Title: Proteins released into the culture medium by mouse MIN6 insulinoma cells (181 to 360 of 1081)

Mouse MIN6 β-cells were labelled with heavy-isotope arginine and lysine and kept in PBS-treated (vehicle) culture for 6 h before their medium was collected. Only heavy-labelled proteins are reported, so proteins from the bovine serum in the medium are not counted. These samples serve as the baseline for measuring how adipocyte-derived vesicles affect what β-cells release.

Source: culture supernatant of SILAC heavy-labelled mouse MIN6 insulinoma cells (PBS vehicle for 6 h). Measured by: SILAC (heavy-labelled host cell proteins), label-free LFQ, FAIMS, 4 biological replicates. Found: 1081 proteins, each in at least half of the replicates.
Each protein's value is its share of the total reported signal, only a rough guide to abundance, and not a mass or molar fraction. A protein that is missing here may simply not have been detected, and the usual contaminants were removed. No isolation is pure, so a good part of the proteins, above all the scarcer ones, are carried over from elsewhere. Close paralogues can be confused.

rank	gene_name	description	abundance (%)
181	Gmds	GDP-mannose 4,6 dehydratase	0.08
182	Cct3	T-complex protein 1 subunit gamma	0.08
183	Snd1	Staphylococcal nuclease domain-containing protein 1	0.08
184	Ppa1	Inorganic pyrophosphatase	0.078
185	Ufc1	Ubiquitin-fold modifier-conjugating enzyme 1	0.078
186	Rab6a	Ras-related protein Rab-6A	0.077
187	G3bp1	Ras GTPase-activating protein-binding protein 1	0.077
188	Dazap1	DAZ-associated protein 1	0.077
189	Rpsa	Small ribosomal subunit protein uS2	0.076
190	Dpp3	Dipeptidyl peptidase 3	0.076
191	Pfas	Phosphoribosylformylglycinamidine synthase	0.075
192	Iqgap1	Ras GTPase-activating-like protein IQGAP1	0.074
193	Gnpda1	Glucosamine-6-phosphate deaminase 1	0.074
194	Grb2	Growth factor receptor-bound protein 2	0.074
195	Sptbn1	Spectrin beta chain, non-erythrocytic 1	0.074
196	Hars1	Histidine--tRNA ligase, cytoplasmic	0.073
197	Psap	Prosaposin	0.073
198	Usp5	Ubiquitin carboxyl-terminal hydrolase 5	0.072
199	Scgn	Secretagogin	0.072
200	Anxa6	Annexin A6	0.072
201	Sumo3	Small ubiquitin-related modifier 3	0.071
202	Actr3	Actin-related protein 3	0.071
203	Lasp1	LIM and SH3 domain protein 1	0.071
204	Ppp5c	Serine/threonine-protein phosphatase 5	0.07
205	Adsl	Adenylosuccinate lyase	0.07
206	Rrbp1	Ribosome-binding protein 1	0.067
207	Myl6	Myosin light polypeptide 6	0.067
208	Map1lc3b	Microtubule-associated protein 1 light chain 3 beta	0.066
209	Vapb	Vesicle-associated membrane protein-associated protein B	0.065
210	Scrn1	Secernin-1	0.064
211	Psma6	Proteasome subunit alpha type-6	0.064
212	Phgdh	D-3-phosphoglycerate dehydrogenase	0.064
213	Scfd1	Sec1 family domain-containing protein 1	0.063
214	Prdx5	Peroxiredoxin-5, mitochondrial	0.063
215	Rbmxl1	RNA binding motif protein, X-linked-like-1	0.063
216	Calr	Calreticulin	0.063
217	Gsr	Glutathione reductase, mitochondrial	0.063
218	Stxbp1	Syntaxin-binding protein 1	0.062
219	Cct5	T-complex protein 1 subunit epsilon	0.061
220	Pam	Peptidyl-glycine alpha-amidating monooxygenase	0.061
221	Hnrnph1	Heterogeneous nuclear ribonucleoprotein H	0.061
222	Pdxk	Pyridoxal kinase	0.061
223	Map2	Microtubule-associated protein 2	0.061
224	Dstn	Destrin	0.06
225	Epb41l3	Band 4.1-like protein 3	0.06
226	Txndc17	Thioredoxin domain-containing protein 17	0.059
227	Glrx3	Glutaredoxin-3	0.059
228	Pgp	Glycerol-3-phosphate phosphatase	0.059
229	Ggact	Gamma-glutamylaminecyclotransferase	0.058
230	Dnpep	Aspartyl aminopeptidase	0.058
231	Pcsk1n	ProSAAS	0.058
232	Syncrip	Heterogeneous nuclear ribonucleoprotein Q	0.057
233	Nucb1	Nucleobindin-1	0.057
234	Uchl1	Ubiquitin carboxyl-terminal hydrolase isozyme L1	0.057
235	Acyp1	Acylphosphatase-1	0.057
236	Sars1	Serine--tRNA ligase, cytoplasmic	0.057
237	Copb2	Coatomer subunit beta'	0.057
238	Adi1	Acireductone dioxygenase	0.056
239	Prkar1a	cAMP-dependent protein kinase type I-alpha regulatory subunit	0.056
240	Cfl2	Cofilin-2	0.056
241	G6pdx	Glucose-6-phosphate 1-dehydrogenase X	0.056
242	Rhoa/Rhoc	Transforming protein RhoA	0.055
243	Eno2	Gamma-enolase	0.054
244	Tpd52	Tumor protein D52	0.054
245	Pitpnb	Phosphatidylinositol transfer protein beta isoform	0.054
246	Jpt2	Jupiter microtubule associated homolog 2	0.054
247	Copg1	Coatomer subunit gamma-1	0.054
248	Pepd	Xaa-Pro dipeptidase	0.054
249	Cltb	Clathrin light chain B	0.054
250	Lyplal1	Lysophospholipase-like protein 1	0.053
251	Psmb1	Proteasome subunit beta type-1	0.053
252	Actc1/Acta2/Actg2/…	Actin, alpha cardiac muscle 1	0.053
253	Prkcsh	Glucosidase 2 subunit beta	0.053
254	Bpnt1	3'(2'),5'-bisphosphate nucleotidase 1	0.052
255	Fhl1	Four and a half LIM domains protein 1	0.052
256	Hnrnpc	Heterogeneous nuclear ribonucleoproteins C1/C2	0.052
257	Glo1	Lactoylglutathione lyase	0.052
258	Ptpn11	Tyrosine-protein phosphatase non-receptor type 11	0.051
259	Ctsb	Cathepsin B	0.051
260	Plpbp	Pyridoxal phosphate homeostasis protein	0.051
261	Ptpa	Serine/threonine-protein phosphatase 2A activator	0.05
262	Glul	Glutamine synthetase	0.05
263	Bola1	BolA-like protein 1	0.05
264	Serpinb6	Serpin B6	0.049
265	Rad23b	UV excision repair protein RAD23 homolog B	0.049
266	Ywhah	14-3-3 protein eta	0.049
267	Uba5	Ubiquitin-like modifier-activating enzyme 5	0.048
268	Pdcd6ip	Programmed cell death 6-interacting protein	0.048
269	Idh2	Isocitrate dehydrogenase [NADP], mitochondrial	0.048
270	Cryz	Quinone oxidoreductase	0.048
271	Psma2	Proteasome subunit alpha type-2	0.048
272	Fabp5	Fatty acid-binding protein 5	0.048
273	Ins1	Insulin-1	0.048
274	Cycs	Cytochrome c, somatic	0.047
275	Cct8	T-complex protein 1 subunit theta	0.047
276	Map4	Microtubule-associated protein 4	0.047
277	Gstp1/Gstp2	Glutathione S-transferase P 1	0.046
278	Afdn	Afadin	0.046
279	Ubqln2	Ubiquilin-2	0.046
280	Nefm	Neurofilament medium polypeptide	0.046
281	Gorasp2	Golgi reassembly-stacking protein 2	0.046
282	Pclo	Protein piccolo	0.046
283	Tpp2	Tripeptidyl-peptidase 2	0.045
284	Uchl5	Ubiquitin carboxyl-terminal hydrolase isozyme L5	0.045
285	Grn	Progranulin	0.045
286	Pls3	Plastin-3	0.044
287	Gars1	Glycine--tRNA ligase	0.044
288	Atic	Bifunctional purine biosynthesis protein ATIC	0.044
289	Dynll1/Dynll2	Dynein light chain 1, cytoplasmic	0.043
290	Aars1	Alanine--tRNA ligase, cytoplasmic	0.043
291	Prpf19	Pre-mRNA-processing factor 19	0.043
292	Nploc4	Nuclear protein localization protein 4 homolog	0.043
293	Lypla2	Acyl-protein thioesterase 2	0.043
294	Prmt1	Protein arginine N-methyltransferase 1	0.043
295	Txnl1	Thioredoxin-like protein 1	0.043
296	Eloc	Elongin-C	0.042
297	Acat2	Acetyl-CoA acetyltransferase, cytosolic	0.042
298	Pin1	Peptidyl-prolyl cis-trans isomerase NIMA-interacting 1	0.042
299	Prep	Prolyl endopeptidase	0.042
300	Dctn2	Dynactin subunit 2	0.042
301	Pgls	6-phosphogluconolactonase	0.042
302	Gstm5	Glutathione S-transferase Mu 5	0.042
303	Ftl1	Ferritin light chain 1	0.041
304	Ube2v2	Ubiquitin-conjugating enzyme E2 variant 2	0.041
305	Tpm4	Tropomyosin alpha-4 chain	0.041
306	Clta	Clathrin light chain A	0.04
307	Mtpn	Myotrophin	0.04
308	Eif3i	Eukaryotic translation initiation factor 3 subunit I	0.04
309	Ube2k	Ubiquitin-conjugating enzyme E2 K	0.04
310	Gmppa	Mannose-1-phosphate guanylyltransferase regulatory subunit alpha	0.04
311	Ero1b	ERO1-like protein beta	0.04
312	Qsox1	Sulfhydryl oxidase 1	0.04
313	Prkaca/Prkacb	cAMP-dependent protein kinase catalytic subunit alpha	0.04
314	Etf1	Eukaryotic peptide chain release factor subunit 1	0.04
315	Snrpd3	Small nuclear ribonucleoprotein Sm D3	0.039
316	Fubp1	Far upstream element-binding protein 1	0.039
317	Papss2	Bifunctional 3'-phosphoadenosine 5'-phosphosulfate synthase 2	0.039
318	Khsrp	Far upstream element-binding protein 2	0.039
319	Sorbs2	Sorbin and SH3 domain-containing protein 2	0.038
320	Psma7/Psma8	Proteasome subunit alpha type-7	0.037
321	Lin7c	Protein lin-7 homolog C	0.037
322	Cst3	Cystatin-C	0.037
323	Tfg	TFG protein	0.037
324	Ube2i	SUMO-conjugating enzyme UBC9	0.037
325	Psma4	Proteasome subunit alpha type-4	0.036
326	Sec24d	SEC24 homolog D, COPII coat complex component	0.036
327	Copa	Coatomer subunit alpha	0.036
328	Psme1	Proteasome activator complex subunit 1	0.036
329	Igf2	Insulin-like growth factor 2	0.036
330	Myg1	MYG1 exonuclease	0.035
331	Cct2	T-complex protein 1 subunit beta	0.035
332	Flna	Filamin-A	0.035
333	Septin11	Septin-11	0.035
334	Psmb2	Proteasome subunit beta type-2	0.034
335	Ubqln1	Ubiquilin-1	0.034
336	Idh1	Isocitrate dehydrogenase [NADP] cytoplasmic	0.034
337	Gmps	GMP synthase [glutamine-hydrolyzing]	0.034
338	Eef1d	Elongation factor 1-delta	0.034
339	Tars1	Threonine--tRNA ligase 1, cytoplasmic	0.034
340	Rab11b/Rab11a	Ras-related protein Rab-11B	0.034
341	Hnrnpl	Heterogeneous nuclear ribonucleoprotein L	0.034
342	Atox1	Copper transport protein ATOX1	0.034
343	Arpc4	Actin-related protein 2/3 complex subunit 4	0.034
344	Pgm3	Phosphoacetylglucosamine mutase	0.034
345	Sez6l2	Seizure 6-like protein 2	0.033
346	Dnph1	5-hydroxymethyl-dUMP N-hydrolase	0.033
347	Crybb3	Beta-crystallin B3	0.033
348	Sumo1	Small ubiquitin-related modifier 1	0.033
349	Gsdma	Gasdermin-A	0.033
350	Ppp2r1a	Serine/threonine-protein phosphatase 2A 65 kDa regulatory subunit A alpha isoform	0.033
351	Golgb1	Golgin B1	0.033
352	Scg3	Secretogranin-3	0.033
353	Smu1	WD40 repeat-containing protein SMU1	0.033
354	Clic1	Chloride intracellular channel protein 1	0.033
355	Kars1	Lysine--tRNA ligase	0.033
356	Gpx1	Glutathione peroxidase 1	0.033
357	Pcbp1	Poly(rC)-binding protein 1	0.033
358	Pgd	6-phosphogluconate dehydrogenase, decarboxylating	0.032
359	Psmb4	Proteasome subunit beta type-4	0.032
360	Rab14	Ras-related protein Rab-14	0.032